# Protein composition of a perfusion-decellularized mouse liver scaffold

A mouse liver was decellularized by whole-organ perfusion with detergent, leaving an acellular scaffold of extracellular matrix. Proteins were extracted from the scaffold with CHAPS and urea, digested with trypsin on a filter, and identified by label-free shotgun mass spectrometry. Such scaffolds are used to study the matrisome, the collagens, glycoproteins, proteoglycans and associated factors that make up the extracellular matrix, and as platforms for recellularization.

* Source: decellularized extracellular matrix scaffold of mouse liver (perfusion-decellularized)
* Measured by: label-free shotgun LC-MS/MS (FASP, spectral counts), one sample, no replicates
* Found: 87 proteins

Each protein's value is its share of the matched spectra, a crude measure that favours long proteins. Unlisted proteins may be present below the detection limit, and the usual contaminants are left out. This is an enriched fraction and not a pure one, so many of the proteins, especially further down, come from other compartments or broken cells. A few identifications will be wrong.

symbol	protein_id	share (%)
Col6a3	E9PWQ3	8.7
Fn1	P11276	7.9
Hspg2	Q05793	5.5
Cps1	Q8C196	4.4
Col6a2	Q02788	3.2
Col1a1	P11087	3
Fgb	Q8K0E8	2.9
Fga	E9PV24	2.8
Col1a2	Q01149	2.5
Myh9	Q8VDD5	1.9
Emilin1	Q99K41	1.8
Lama5	Q61001	1.8
Lamb2	Q61292	1.6
Fgg	Q8VCM7	1.6
Col6a1	Q04857	1.6
Ass1	P16460	1.5
Lamc1	P02468	1.5
Tgfbi	P82198	1.3
Dsp	E9Q557	1.1
Atp5f1b	P56480	1.1
Arg1	Q61176	1.1
Col4a2	P08122	0.96
Prdx1	P35700	0.96
Tnxb	A0A5F8MPH8	0.88
Nid1	P10493	0.79
Eln	P54320	0.79
Col14a1	Q80X19	0.79
Slc25a5	P51881	0.79
Krt8	P11679	0.61
Actg1	P63260	0.61
Uox	P25688	0.61
Plec	Q9QXS1	0.61
Hnrnpa2b1	O88569	0.53
H4c1	P62806	0.53
Hspa8	P63017	0.53
Adh1	P00329	0.53
Hmgcs2	P54869	0.53
Bhmt	O35490	0.53
Postn	Q62009	0.44
Gstm1	P10649	0.44
Fbn1	Q61554	0.44
Eef2	P58252	0.44
Eef1a1	P10126	0.44
Myl6	Q60605	0.44
Col3a1	P08121	0.44
Ehhadh	Q9DBM2	0.35
Lgals9	O08573	0.35
Ldha	P06151	0.35
Hsd17b4	P51660	0.35
Atp5f1a	Q03265	0.35
Actn4	P57780	0.35
H1-4	P43274	0.35
Hist2h2aa1	Q6GSS7	0.35
Aldh1l1	Q8R0Y6	0.35
Rps3	P62908	0.35
Aldob	Q91Y97	0.35
Hspa5	P20029	0.35
Cat	P24270	0.35
Glud1	P26443	0.35
Gsta3	P30115	0.35
Aldh2	P47738	0.35
Cyp2f2	P33267	0.26
Gapdh	P16858	0.26
Sorbs2	Q3UTJ2	0.26
Myh11	O08638	0.26
Stt3a	P46978	0.26
Mup11	P04938	0.26
Slc27a5	Q4LDG0	0.26
Slc25a13	Q9QXX4	0.26
Ivd	Q9JHI5	0.26
Hadha	Q8BMS1	0.26
Slc27a2	O35488	0.26
H3-3a	P84244	0.26
Pdia3	P27773	0.26
Tgm2	P21981	0.26
Cltc	Q68FD5	0.26
Tuba1b	P05213	0.26
Hbbt1	A8DUK2	0.26
Got2	P05202	0.26
Hspa9	P38647	0.26
Acaa2	Q8BWT1	0.26
Q8C5B4	Q8C5B4	0.26
Atp1a1	Q8VDN2	0.26
Pc	Q05920	0.26
Ahcy	P50247	0.26
C3	P01027	0.26
Cyp3a11	Q64459	0.26

Matrix proteins lead the list: collagen VI chains, fibronectin, the basement-membrane proteoglycan perlecan, type I collagen and the laminin chains alpha-5, beta-2 and gamma-1. The three fibrinogen chains point to plasma clot material retained in the vasculature. Hepatocyte enzymes such as carbamoyl-phosphate synthase 1, argininosuccinate synthase and arginase-1 are still detected, showing that decellularization left some cellular remnants. Values are each protein's share of the sample's spectral counts, not absolute amounts.